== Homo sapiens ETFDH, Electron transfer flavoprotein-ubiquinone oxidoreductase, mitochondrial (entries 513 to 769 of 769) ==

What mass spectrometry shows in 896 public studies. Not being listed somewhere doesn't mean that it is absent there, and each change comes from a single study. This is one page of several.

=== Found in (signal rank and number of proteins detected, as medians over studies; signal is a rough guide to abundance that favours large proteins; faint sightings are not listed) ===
* brain endothelial cells — no. 4500 of 8500 (1 study)
* tumor pericytes — no. 3700 of 5600 (1 study)
* liver endothelial cells — no. 4600 of 8400 (1 study)
* lung endothelial cells — no. 4600 of 8500 (1 study)
* PNT1A cells — no. 3600 of 5300 (1 study)
* U-87 MG cells — no. 4500 of 7900 (2 studies, 3300 to 5600)
* NCI-H292 cells — no. 3900 of 6000 (1 study)
* blood outgrowth endothelial cells — no. 4600 of 8300 (1 study)
* kidney endothelial cells — no. 4700 of 8500 (1 study)
* Hep3B2.1-7 cells — no. 4200 of 6600 (1 study)
* cardiac endothelial cells — no. 4700 of 8400 (1 study)
* COR-L24 cells — no. 4800 of 8500 (1 study)
* HT-29 cells — no. 4700 of 8300 (4 studies, 3000 to 5800)
* LM2 cells — no. 4500 of 7400 (1 study)
* iPSC-derived neuronal cells — no. 4600 of 7600 (1 study)
* SUM159PT cells — no. 4200 of 6400 (2 studies, 3600 to 4800)
* telencephalic organoids — no. 4000 of 5900 (1 study)
* KYSE-270 cells — no. 4800 of 8300 (1 study)
* OV81.2 cells — no. 4500 of 7200 (1 study)
* U2OS cells — no. 4600 of 7400 (7 studies, 2400 to 5400)
* SH-SY5Y cells — no. 5000 of 8700 (7 studies, 3600 to 5300)
* NB1 cells — no. 5000 of 8300 (2 studies, 3600 to 6300)
* lymphoma cell lines — no. 5300 of 9100 (1 study)
* NCI-H660 cells — no. 5500 of 9500 (1 study)
* WM239A cells — no. 4800 of 7100 (1 study)
* hESC-derived organoids — no. 4800 of 7200 (1 study)
* medulloblastoma tumor — no. 5200 of 8300 (1 study)
* SU.86.86 cells — no. 5300 of 7900 (1 study)
* SK-MEL-147 cells — no. 5300 of 8000 (1 study)
* Mast97 cells — no. 5700 of 8700 (1 study)
* iPSC-derived dopaminergic neurons — no. 5900 of 8800 (1 study)

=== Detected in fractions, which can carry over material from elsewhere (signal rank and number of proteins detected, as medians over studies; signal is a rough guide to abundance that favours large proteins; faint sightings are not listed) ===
* liver, low-speed pellet — no. 140 of 3600 (1 study)
* liver, microsomes — no. 150 of 3800 (1 study)
* adipocytes, mitochondria — no. 120 of 2000 (1 study)
* substantia nigra, synaptosomes — no. 91 of 1100 (1 study)
* retinal pigment epithelium, mitochondria-enriched fraction — no. 210 of 4100 (1 study)
* kidney tubulointerstitium, cellular fraction — no. 190 of 2000 (1 study)
* skeletal muscle, mitochondria-enriched fraction — no. 140 of 1100 (1 study)
* glomerulus, cellular fraction — no. 230 of 2300 (1 study)
* hippocampus, RIPA buffer extract — no. 330 of 4200 (1 study)
* hippocampus, lysis buffer extract — no. 370 of 4300 (1 study)
* liver, RIPA-soluble fraction — no. 300 of 2200 (1 study)
* metastatic melanoma tissue, extracellular vesicles — no. 610 of 6000 (1 study)
* kidney tubulointerstitium, extracellular matrix-enriched fraction — no. 330 of 1500 (1 study)
* K562 cells, mitochondria — no. 480 of 3100 (1 study)
* umbilical vein endothelial cells, mitochondria — no. 470 of 2900 (1 study)
* spinal cord, synaptoneurosomes — no. 680 of 5500 (1 study)
* umbilical vein endothelial cells, mitochondria (Homo sapiens with Acinetobacter baumannii) — no. 480 of 2600 (1 study)
* angular gyrus, sarkosyl-insoluble fraction — no. 850 of 7500 (1 study)
* retina, RIPA buffer extract — no. 680 of 4600 (1 study)
* fibroblasts, mitochondria — no. 510 of 2300 (1 study)
* liver, RIPA-insoluble fraction — no. 420 of 1600 (1 study)
* HEK293T cells, mitochondria — no. 610 of 2800 (3 studies, 590 to 680)
* skin, amyloid fibril extract — no. 500 of 1900 (1 study)
* cerebral cortex, synaptoneurosomes — no. 890 of 5400 (1 study)
* HEK293 cells, mitochondria — no. 690 of 2900 (7 studies, 440 to 1200)
* SHEP21N cells, membranes — no. 750 of 3200 (1 study)
* brain white matter, myelin — no. 900 of 4600 (1 study)
* glioblastoma cells, mitochondria-associated membranes — no. 1200 of 7500 (1 study)
* SH-SY5Y cells, mitochondria — no. 840 of 3000 (1 study)
* angular gyrus, Sarkosyl-soluble fraction — no. 1100 of 4000 (1 study)
* engineered vascular tissue, soluble extract — no. 1600 of 8100 (1 study)
* fibroblasts, organelles (Homo sapiens with Murine respirovirus) — no. 1600 of 6700 (1 study)
* fibroblasts, organelles — no. 1700 of 6700 (1 study)
* fibroblasts, nucleus — no. 1700 of 6600 (1 study)
* fibroblasts, nucleus (Homo sapiens with Murine respirovirus) — no. 1800 of 6600 (1 study)
* IMR-90 cells, soluble fraction — no. 2000 of 7100 (1 study)

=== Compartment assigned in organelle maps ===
* mitochondrion — U2OS cells, NCI-H1568 cells, NCI-H1975 cells, NCI-H2009 cells, NCI-H727 cells, Flp-In 293 cells, MRC-5 cells, fibroblasts, HFFF2 cells, HEK293 cells, SGBS adipocytes, THP-1 cells, iNeurons, iPSC-CMs, A549 cells

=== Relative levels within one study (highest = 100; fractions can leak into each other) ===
* SK-BR-3 cells 100, LCC2 cells 72, BT-549 cells 69, HCC1569 cells 61, down to HCC1954 cells 41
* HCC1419 cells 100, T47D cells 67, MDA-MB-157 cells 56, CAL-51 cells 39, down to HCC1143 cells 28
* HCC2157 cells 100, SUM185PE cells 89, BT-549 cells 78, MDA-MB-468 cells 62, down to HCC1599 cells 40
* hepatocytes 100, Kupffer cells 17, hepatic stellate cells 1, liver sinusoidal endothelial cells 1
* foreskin fibroblasts 100, induced pluripotent stem cells 53, embryoid bodies 52
* RKO cells 100, induced pluripotent stem cells 54, HT-29 cells 51
* foreskin fibroblasts 100, embryoid bodies 56, embryonic stem cells 53
* HL-60 cells 100, MM6 cells 99, OCI-AML3 cells 85, Mono-Mac-6 cells 82, down to U-937 cells 28
* TALL-104 cells 100, ALL-PO cells 98, Kasumi-10 cells 87, COG-LL-355h cells 82, down to KOPN-8 cells 41
* TT cells 100, COR-L24 cells 39, KYSE-270 cells 33, SU.86.86 cells 22
* adipocytes 100, white adipose tissue 63, stromal vascular fraction 41
* HEK293T cells 100, RPE1 cells 72, HCT116 cells 37, U2OS cells 31
* PLC/PRF/5 cells 100, HLF cells 65, HLE cells 63, HuH-1 cells 63, down to HuH-6 cells 9
* K562 cells 100, NCI-H1975 cells 88, Jurkat cells 85, MCF7 cells 77, down to SK-MEL-147 cells 25
* HPAC cells 100, PANC-1 cells 93, Panc 10.05 cells 86, AsPC-1 cells 42, down to SW1990 cells 8
* LNCaP cells 100, RKO cells 23, HepG2 cells 18, MCF7 cells 17, down to A549 cells 2
* PLC/PRF/5 cells 100, HLF cells 65, HuH-1 cells 63, HLE cells 63, down to Huh-6 cells 9
* terminal ileum 100, proximal colon 23, distal colon 17
* fractions of HEK293T cells: whole 100, REEP5-positive ER membrane vesicles 48, microsomes 44
* fractions of HEK293T cells: whole 100, SEC61b-positive ER membrane vesicles 34, microsomes 28
* fractions of MDA-MB-231 cells: motile vesicles 100, large extracellular vesicles 75, blebbisomes 66, small extracellular vesicles 1

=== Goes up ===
* 6 Gy irradiation (48 h) vs untreated, in PBRM1 knockout cells [human 1BR3-hTERT immortalized fibroblasts]: 1.7× (n=2)
* osteogenic induction for 14 days vs growth medium (day 0), mock control cells [human ASC/TERT1 adipose-derived mesenchymal stem cells carrying an empty vector]: 6.6× (n=3)
* osteogenic induction for 14 days vs growth medium (day 0), control shRNA cells [human ASC/TERT1 adipose-derived mesenchymal stem cells carrying a control shRNA vector]: 4.1× (n=3)
* adipogenic differentiation (14 days) vs undifferentiated [human bone marrow-derived mesenchymal stromal cells expanded in culture]: 2.5× (n=5)
* differentiated cells vs stem cells [differentiated epithelial cells of human colon organoids grown in vitro vs stem cells of human colon organoids grown in vitro]: 1.7× (n=3)
* IKKα knockout vs wild type [human colorectal cancer patient-derived organoid cells]: 2.1× (n=3)
* cortical organoids (IDMA medium) vs undifferentiated iPSCs [10-week cortical organoids differentiated from human induced pluripotent stem cells vs human induced pluripotent stem cells (UCLiOO017-A-1 line)]: 5.5× (n=3)
* cortical organoids (BrainPhys medium) vs undifferentiated iPSCs [10-week cortical organoids differentiated from human induced pluripotent stem cells vs human induced pluripotent stem cells (UCLiOO017-A-1 line)]: 13× (n=3)
* p53 and p62 double knockdown vs control shRNA [cultured human cancer cells carrying mutant p53 R273H]: 1.7× (n=2)
* doxycycline-induced anti-PRSS35 shRNA vs anti-PRSS35 shRNA without doxycycline (DMSO) [extracellular matrix purified from cultured human dermal fibroblasts with inducible shRNA, treated with sorbitol]: 1.6× (n=3)
* conversion into adipocyte-like cells vs non-converted fibroblasts [normal human dermal fibroblasts cultured in vitro]: 2.4× (n=6)
* 30 days of differentiation vs undifferentiated stem cells [human neocortex-derived neuroepithelial stem cell cultures]: 2.7× (n=3)
* 60 days of differentiation vs undifferentiated stem cells [human neocortex-derived neuroepithelial stem cell cultures]: 5× (n=3)
* 90 days of differentiation vs undifferentiated stem cells [human neocortex-derived neuroepithelial stem cell cultures]: 4.4× (n=3)
* 120 days of differentiation vs undifferentiated stem cells [human neocortex-derived neuroepithelial stem cell cultures]: 2.7× (n=2)
* rosiglitazone vs solvent control [adipocytes differentiated in culture from stromal vascular fraction cells of human subcutaneous adipose tissue]: 16× (n=7)
* doxycycline-induced EWSR1-FLI1 knockdown vs untreated [human EW-7 Ewing sarcoma cells with doxycycline-inducible EWSR1-FLI1 shRNA]: 1.6× (n=3)
* 5 µM FRB44 vs untreated [patient-derived GNS166 glioma stem cells cultured as adherent neural stem cell cultures]: 1.5× (n=4)
* 5 µM FRB56 vs untreated [patient-derived GNS166 glioma stem cells cultured as adherent neural stem cell cultures]: 1.6× (n=4)
* gefitinib-resistant HCC827/GR vs parental HCC827 [human HCC827 lung adenocarcinoma cells]: 1.8× (n=3)
* alternative oxidase expression vs none, in COX6B1 knockout cells [human HEK293 cells]: 3.8× (n=3, technical repeats)
* AOX expression in COX6B1 knockout vs COX6B1 knockout [human HEK293 cells]: 1.8× (n=3)
* chronic heat stress 39 °C for 4 days vs 37 °C, wild type [human HEK293T cells]: 1.6× (n=3)
* chronic heat stress 39 °C for 4 days vs 37 °C, Hsp90α knockout [human HEK293T cells]: 1.5× (n=3)
* chronic heat stress 39 °C for 4 days vs 37 °C, Hsp90β knockout [human HEK293T cells]: 1.6× (n=3)
* day 11 vs day 7 of culture [human hematopoietic stem cells cultured ex vivo]: quantified only in Day 11 (n=4)
* testosterone, follistatin and myokine cocktail combined vs untreated [human embryonic stem cell-derived skeletal muscle myotubes (GENEA016 line) differentiated in culture]: 1.6× (n=3)
* HCMV infection (72 h) vs mock, in wild-type cells [human HFF-1 foreskin fibroblasts]: 1.6× (n=4)
* RSL3 vs vehicle (DMSO) [human HT-1080 fibrosarcoma cells]: 1.3× (n=3)
* ionizing radiation-induced senescence vs proliferating cells [human hTERT RPE-1 retinal pigment epithelial cells]: 1.7× (n=4)
* MERS-CoV infection (24 h) vs mock [human Huh7 hepatoma cells]: 1.4× (n=3)
* replicative senescent vs proliferative [NP-40-insoluble fraction of human IMR90 lung fibroblasts]: 2× (n=4)
* replicative senescent vs proliferative, both ATP-supplemented [NP-40-insoluble fraction of human IMR90 lung fibroblasts]: 1.7× (n=4)
* replicative senescent vs proliferative [NP-40-soluble fraction of human IMR90 lung fibroblasts]: 1.6× (n=4)
* replicative senescent vs proliferative, both ATP-supplemented [NP-40-soluble fraction of human IMR90 lung fibroblasts]: 1.7× (n=4)
* replicative senescent vs proliferative [total lysate of human IMR90 lung fibroblasts]: 1.8× (n=4)
* replicative senescence vs proliferative cells [human IMR90 lung fibroblasts]: 1.5× (n=4)
* replicative senescence vs proliferative [human IMR90 lung fibroblasts]: 1.5× (n=4)
* induced hepatocytes vs iPSCs, both control [induced hepatocytes differentiated from human iPSCs in culture vs human induced pluripotent stem cells]: 4.7× (n=5)
* Ngn2-induced neurons (18 days) vs hiPSCs [human hiPSC-derived Ngn2-induced neurons vs human hiPSCs]: 2.9× (n=2)
* FAM134A/B/C, TEX264 and CCPG1 quintuple knockout vs wild type [day-12 induced neurons derived from human H9 embryonic stem cells]: 2.1× (n=3)
* CCPG1 loss added to FAM134A/B/C and TEX264 quadruple knockout (quintuple vs quadruple knockout) [day-12 induced neurons derived from human H9 embryonic stem cells]: 1.8× (n=3)
* day 7 of neuronal induction vs undifferentiated iPSCs [human iPSC-derived cells carrying doxycycline-inducible NGN2, cultured feeder-free]: 2.7× (n=3)
* day 14 of neuronal induction vs undifferentiated iPSCs [human iPSC-derived cells carrying doxycycline-inducible NGN2, cultured feeder-free]: 3.2× (n=3)
* day 60 vs day 5 of maturation, wild type [human iPSC-derived cardiomyocytes]: 20× (n=3)
* day 60 vs day 5 of maturation, cTnC D65A mutant [human iPSC-derived cardiomyocytes]: 11× (n=3)
* day 17 of differentiation vs day 0 [human induced pluripotent stem cells differentiated into keratinocytes in culture]: 2.1× (n=5)
* day 3 of neuronal differentiation vs undifferentiated iPSCs [human KOLF2.1J iPSCs differentiated into neurons in culture]: 1.8× (n=5)
* day 7 of neuronal differentiation vs undifferentiated iPSCs [human KOLF2.1J iPSCs differentiated into neurons in culture]: 2.6× (n=5)
* day 10 of neuronal differentiation vs undifferentiated iPSCs [human KOLF2.1J iPSCs differentiated into neurons in culture]: 2.1× (n=5)
* day 14 of neuronal differentiation vs undifferentiated iPSCs [human KOLF2.1J iPSCs differentiated into neurons in culture]: 2.5× (n=5); this study has 2 more such comparisons
* day 3 vs day 0 of doxycycline-induced NGN3 differentiation [human NGN3-inducible iPSC-derived neurons (NGN3m line) differentiated in culture]: 1.6× (n=3)
* day 5 vs day 0 of doxycycline-induced NGN3 differentiation [human NGN3-inducible iPSC-derived neurons (NGN3m line) differentiated in culture]: 2.5× (n=3)
* day 11 of differentiation vs day 0 iPSCs [human Ff-I01 iPSCs differentiated into hepatocyte-like cells in 2D culture]: 1.4× (n=3)
* day 13 of differentiation vs day 0 iPSCs [human Ff-I01 iPSCs differentiated into hepatocyte-like cells in 2D culture]: 3.1× (n=3)
* day 17 of differentiation vs day 0 iPSCs [human Ff-I01 iPSCs differentiated into hepatocyte-like cells in 2D culture]: 12× (n=2)
* day 21 of differentiation vs day 0 iPSCs [human Ff-I01 iPSCs differentiated into hepatocyte-like cells in 2D culture]: 11× (n=3)
* basal-out suspension culture vs Matrigel culture, both in differentiation medium for 6 days [human jejunal enteroids derived from adult stem cells]: 3.6× (n=4)
* apical-out suspension culture vs Matrigel culture, both in differentiation medium for 6 days [human jejunal enteroids derived from adult stem cells]: 3.7× (n=4)
* PMA vs untreated, in SNORD127-inactivated cells [human K562 cells with SNORD127 gene inactivated]: 1.7× (n=3)
* PMA vs untreated, in SNORD91A-inactivated cells [human K562 cells with SNORD91A gene inactivated]: 1.5× (n=4)
* differentiation day 1 (24 h) vs proliferating myoblasts (day -1) [immortalized human KM155C25 skeletal muscle satellite cells]: 1.5× (n=3)
* differentiation day 2 (48 h) vs proliferating myoblasts (day -1) [immortalized human KM155C25 skeletal muscle satellite cells]: 1.5× (n=3)
* differentiation day 3 (72 h) vs proliferating myoblasts (day -1) [immortalized human KM155C25 skeletal muscle satellite cells]: 1.6× (n=3)
* differentiation day 4 (96 h) vs proliferating myoblasts (day -1) [immortalized human KM155C25 skeletal muscle satellite cells]: 1.7× (n=3)
* hepatocellular carcinoma vs intrahepatic cholangiocarcinoma on normal liver [fresh-frozen tumour tissue from patients with liver or bile duct cancers]: 3.9× (n=6)
* LNCaP prostate cancer cells vs benign RWPE-1 cells, both in MEM [human LNCaP prostate cancer cells vs human RWPE-1 benign prostate epithelial cells]: 2.1× (n=3)
* STARD7 shRNA knockdown vs control shRNA [human MCF7 breast cancer cells]: 1.7× (n=3)
* tamoxifen-resistant (TAMR) vs parental, both serum-starved and unstimulated [human MCF7 breast cancer cells]: 2.3× (n=3)
* tamoxifen-resistant (TAMR) cells with 4-hydroxytamoxifen vs parental cells in normal medium [human MCF7 breast cancer cells]: 1.7× (n=3)
* palbociclib (7 days) vs DMSO, in serum-containing medium [human MDA-MB-231 breast cancer cells]: 1.7× (n=2)
* palbociclib (7 days) vs DMSO, serum-free medium for the last 24 h [human MDA-MB-231 breast cancer cells]: 1.7× (n=3)
* E14 (1 µM, 18 h) vs DMSO [human MM.1S multiple myeloma cells]: 2× (n=4)
* crenolanib plus HPI-1 combination vs DMSO control [human MOLM-14 acute myeloid leukemia cells]: 1.3× (n=3)
* RMC-7977 (168 h) vs DMSO [human PANC-1 pancreatic cancer cells]: 1.6× (n=3)
* sotorasib (3 days) vs DMSO [human pancreatic ductal adenocarcinoma cells]: 1.5× (n=3)
* day 59 duct-like organoids vs day 13 pancreatic progenitors [pancreatic cells differentiated in vitro from human embryonic stem cell line HUES8]: 3× (n=3)
* day 18 vs day 0 of neuronal induction, 3D culture [human ReNcell neural stem cells differentiated into neurons]: 1.4× (n=2)
* palbociclib alone (enlarged) vs palbociclib plus Torin1 for 6 days [human RPE1 cells arrested in G1 with palbociclib]: 1.3× (n=3)
* CTCF degradation by IAA (48 h) vs untreated [human SEM B-cell acute lymphoblastic leukemia cells carrying an auxin-inducible degron on CTCF]: 1.4× (n=3)
* rosiglitazone vs DMSO (8 days) [in vitro differentiated human SGBS adipocytes]: 1.9× (n=3)
* 10 µM TCBPS vs DMSO (8 days) [in vitro differentiated human SGBS adipocytes]: 1.6× (n=4)
* FT671 vs DMSO, undifferentiated [human SH-SY5Y neuroblastoma cells]: 1.8× (n=3)
* retinoic acid in 10% FBS for 6 days vs undifferentiated [human SH-SY5Y neuroblastoma cells]: 2.3× (n=3)
* retinoic acid then retinoic acid plus TPA in 10% FBS for 6 days vs undifferentiated [human SH-SY5Y neuroblastoma cells]: 1.9× (n=3)
* retinoic acid in 3% FBS for 6 days vs undifferentiated [human SH-SY5Y neuroblastoma cells]: 1.8× (n=3)
* retinoic acid then retinoic acid plus TPA in 3% FBS for 6 days vs undifferentiated [human SH-SY5Y neuroblastoma cells]: 1.7× (n=3)
* differentiation for 10 days vs undifferentiated, wild type [human SH-SY5Y neuroblastoma cells]: 1.8× (n=3)
* long-term endurance training vs untrained, in men [vastus lateralis skeletal muscle of adult men]: 1.3× (n=9)
* long-term endurance training vs untrained, in women [vastus lateralis skeletal muscle of adult women]: 1.4× (n=8)
* SW620 vs SW480 cells [human SW620 colorectal adenocarcinoma cells vs human SW480 colorectal adenocarcinoma cells]: 1.4× (n=3)
* MVA infection (12 h) vs mock-infected (12 h) [PMA-differentiated human THP-1 macrophages]: 1.5× (n=2)
* MVA infection with cytosine arabinoside (12 h) vs mock-infected (12 h) [PMA-differentiated human THP-1 macrophages]: 1.5× (n=2)
* PMA-differentiated M0 macrophages vs undifferentiated THP-1 monocytes [PMA-differentiated human THP-1 macrophages vs human THP-1 cells]: 1.7× (n=3)
* 2% DMSO vs N2B27 medium without DMSO [human naive pluripotent stem cells differentiated in 2D culture toward trophectoderm]: 1.5×
* TBXT-inhibiting DARPin D4 vs control DARPin E3_5, both with non-targeting sgRNA [human UM-Chor1 chordoma cells expressing Cas9]: 1.7× (n=3)
* aging vs control [human WI-38 fibroblast cells]: 1.7×

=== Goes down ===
* PeS-9 (4 µM, 48 h) vs DMSO vehicle [human 22Rv1 prostate cancer cells]: 1.6× (n=3)
* riboflavin-deficient vs 1 µM riboflavin medium, 96 h [human A375 melanoma cells]: 2× (n=5)
* riboflavin-deficient vs 1 µM riboflavin medium, 144 h [human A375 melanoma cells]: 2.5× (n=5)
* ulcerative colitis affected area vs control [ascending colon biopsies from pediatric patients]: 2.4× (n=30)
* paraquat (100 µM, 24 h) vs untreated [primary human brain microvascular endothelial cells]: 3.6× (n=3)
* BT-549 triple-negative breast cancer cells vs non-tumorigenic MCF-10A cells [human BT-549 breast cancer cells vs human MCF-10A breast epithelial cells]: 7.4× (n=9)
* colon tumour vs non-tumour mucosa [extracellular vesicles isolated from the interstitium of human colon tissue]: 2.4× (n=10)
* primary colorectal cancer tumour vs normal colon tissue [formalin-fixed paraffin-embedded tissue from colorectal cancer patients]: 2.4× (n=16)
* primary colorectal carcinoma vs normal adjacent mucosa [colon tissue of patients with metastatic colorectal cancer]: 2.4× (n=4)
* colorectal cancer tumor vs adjacent normal tissue [colon tissue from colorectal cancer patients]: 2.2× (n=45)
* colorectal cancer vs adenoma [colorectal carcinoma tissue vs colorectal adenoma tissue]: 2.2× (n=30)
* cysteine vs untreated [human cultured cells]: 1.8× (n=3)
* neoplastic parenchyma vs histologically healthy acinar parenchyma [microdissected parenchymal regions of pancreas from pancreatic ductal adenocarcinoma patients]: 1.9× (n=9)
* invasive carcinoma vs FOXJ1-negative epithelium [laser-microdissected epithelial cells from human fallopian tube lesions and high-grade serous carcinoma]: 1.7× (n=6)
* GTPBP8 knockout vs wild type [mitochondria isolated from human HEK293 cells]: 1.8× (n=3)
* COX6B1 knockout vs wild type [human HEK293 cells]: 2.5× (n=3)
* ATP5F1B knockout vs wild type [human HEK293 cells]: 1.5× (n=3)
* HNF4A DNA-binding domain deletion vs wild type, at day 9 [hepatic progenitor cells (day 9 of differentiation) derived from human embryonic stem cells]: 1.9× (n=4)
* HNF4A DNA-binding domain deletion vs wild type, at day 16 [immature hepatocytes (day 16 of differentiation) derived from human embryonic stem cells]: quantified only in Day 16 WT (n=4)
* ulcer edge vs paired non-involved tissue [ileal biopsies from patients with Crohn's disease]: 1.8× (n=8)
* iPSC 201B7 vs parental dermal fibroblasts [human induced pluripotent stem cells 201B7 vs human dermal fibroblasts HDF1388 in culture]: 7.2× (n=3)
* chronic BRAF-inhibitor resistant vs parental, both DMSO-treated [human K029A melanoma cells]: 1.6× (n=3)
* ATP6V1E1 knockdown vs non-targeting control [lysosomes isolated by Lyso-IP from human K562 CRISPRi cells (total lysosomal extract)]: 1.4× (n=3)
* day 34 vs day 22 of differentiation [kidney organoids differentiated from human induced pluripotent stem cells]: 2.3× (n=3)
* hepatocellular carcinoma tumor vs adjacent non-tumor tissue [liver tissue from patients with hepatocellular carcinoma]: 4.8× (n=124)
* hepatocellular carcinoma tumor vs matched adjacent non-tumor tissue [liver tissue of hepatocellular carcinoma patients]: 3.3× (n=8)
* lymphocyte-rich hepatocellular carcinoma vs adjacent normal tissue [formalin-fixed paraffin-embedded liver tissue from patients with hepatocellular carcinoma]: 2.6× (n=13)
* hepatocellular carcinoma tumor vs adjacent non-tumorous liver [immune cell-depleted cell pellets (tumor, hepatocyte and stromal cells) from liver tissue of patients with hepatocellular carcinoma]: 2.2× (n=29)
* severe alcohol-related hepatitis vs healthy liver [RIPA-soluble protein fraction of human liver tissue]: 2.2× (n=11)
* large cell neuroendocrine carcinoma vs adenocarcinoma [early-stage non-small cell lung cancer tumours]: 1.4× (n=10)
* classical Hodgkin lymphoma cells vs germinal centre B cells [laser-microdissected cells from FFPE lymph node tissue of a patient with composite lymphoma]: quantified only in Germinal centre (n=4, technical repeats)
* TGF-β1 (10 days) vs untreated [human MCF10A cells]: 1.4× (n=2)
* TR-57 (150 nM, 48 h) vs DMSO vehicle [human MDA-MB-231 triple-negative breast cancer cells]: quantified only in DMSO control (n=11)
* MDA-MB-231 triple-negative breast cancer cells vs non-tumorigenic MCF-10A cells [human MDA-MB-231 breast cancer cells vs human MCF-10A breast epithelial cells]: 18× (n=9)
* formalin-fixed paraffin-embedded vs fresh frozen preservation [WHO grade I meningioma tumour tissue from patients]: 2× (n=8)
* acinar cell carcinoma vs normal [formalin-fixed paraffin-embedded pancreas tissue from people]: 2.6× (n=9)
* pancreatoblastoma vs normal [formalin-fixed paraffin-embedded pancreas tissue from people]: 12× (n=9)
* pancreatic ductal adenocarcinoma vs normal [formalin-fixed paraffin-embedded pancreas tissue from people]: 14× (n=9)
* pancreatoblastoma vs acinar cell carcinoma [formalin-fixed paraffin-embedded pancreas tissue from people]: 4.6× (n=10)
* sotorasib plus JWJ-01-306 vs sotorasib alone (5 days) [human pancreatic ductal adenocarcinoma cells]: 1.6× (n=3)
* 5 uM brequinar (7 days) vs DMSO [human PaTu-8902 pancreatic cancer cells]: 1.4× (n=3)
* day 8 vs day 0 of neuronal induction, 2D culture [human ReNcell neural stem cells differentiated into neurons]: 1.5× (n=2)
* 48 h after enzymatic dissociation vs undissociated monolayer [human induced pluripotent stem cell-derived retinal pigment epithelium monolayers]: 1.5× (n=3)
* Pladienolide B (1.5 nM, 48 h) vs untreated [human SW620 colorectal adenocarcinoma cells]: 1.5× (n=3)
* reconditioning with whole blood vs decellularized [tissue-engineered human veins]: 1.5× (n=15)

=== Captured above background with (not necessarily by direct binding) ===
* wild-type envelope pull-down vs control pull-down [anti-FLAG pull-downs from human HaCaT keratinocytes expressing FLAG-tagged dengue virus envelope protein]: quantified only in HaCaT WT E (n=3)
* E273T envelope pull-down vs control pull-down [anti-FLAG pull-downs from human HaCaT keratinocytes expressing FLAG-tagged dengue virus envelope protein]: quantified only in HaCaT E273T (n=3)
* anti-TOMM20 antibody vs control IgG [antibody-guided proximity-labeling pull-downs from human HEK293T cells]: 6.5× (n=3)
* SunTag-tagged PFN1 C71G vs untagged PFN1 C71G [streptavidin pull-downs from methanol-fixed human HEK293T cells expressing profilin 1 variants, labelled in trans with antibody-APEX2]: 2.2× (n=3)
* AFG3L2-His pull-down vs cells without His-tagged bait [anti-His pull-downs from human HEK293T Flp-In T-REx cells after DSP cross-linking and digitonin lysis]: 7× (n=4)
* AFG3L2 E408Q-His pull-down vs cells without His-tagged bait [anti-His pull-downs from human HEK293T Flp-In T-REx cells after DSP cross-linking and digitonin lysis]: 3.2× (n=4)

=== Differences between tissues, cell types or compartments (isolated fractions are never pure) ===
* late vs early endosomes, infected without amphotericin B [Homo sapiens A549 cells]: 1.7× higher (n=3)
* primary adipocytes vs stromal vascular fraction [Homo sapiens]: 2.4× higher (n=7)
* density fraction 7 (mitochondria-enriched EVs) vs fraction 4 (endo-lysosomal-enriched EVs) [extracellular vesicles isolated by density gradient from postmortem brain tissue of individuals with Alzheimer's disease]: 3.6× higher (n=8)
* density fraction 8 vs fraction 1 [extracellular vesicles isolated by density gradient from postmortem brain tissue of individuals with Alzheimer's disease]: 4.1× higher (n=5)
* membrane/organelle fraction vs cytosol, resting cells [Homo sapiens CD4+ T cells]: 7.5× higher (n=3)
* fibroblasts vs iPSCs [Homo sapiens]: 1.9× higher (n=3)
* foreskin fibroblasts vs H9 embryonic stem cells [Homo sapiens]: 1.5× higher (n=3)
* foreskin fibroblasts vs HS980 embryonic stem cells [Homo sapiens]: 1.9× higher (n=3)
* nuclear fraction vs cytoplasmic fraction [Homo sapiens HEK293F cells]: quantified only in cytoplasm input (n=4)
* microsomes vs cell lysate [human HEK293T cells expressing cleavable epitope-tagged REEP5]: 2.3× lower (n=3)
* microsomes vs cell lysate [human HEK293T cells expressing cleavable epitope-tagged SEC61b]: 3.5× lower (n=3)
* hepatic stellate cells vs hepatocytes [Homo sapiens]: 51× lower (n=3)
* HepG2 cells vs PH5CH hepatocytes [Homo sapiens]: 1.9× lower (n=3)
* HUVECs vs iPSCs [Homo sapiens]: 1.8× higher (n=3)
* liver sinusoidal endothelial cells vs hepatocytes [Homo sapiens]: 140× lower (n=3)
* MoVes vs small EVs [extracellular vesicles from human MDA-MB-231 breast cancer cells]: 73× higher (n=3)
* stroma vs tumor epithelium [Homo sapiens]: 2× lower (n=15)
* RKO cells vs iPSCs [Homo sapiens]: 1.9× higher (n=3)
* fibroblast-like synoviocytes vs mesenchymal stromal cells [Homo sapiens]: 1.9× higher (n=5)
* visceral vs subcutaneous adipose tissue [Homo sapiens]: 1.6× higher (n=32)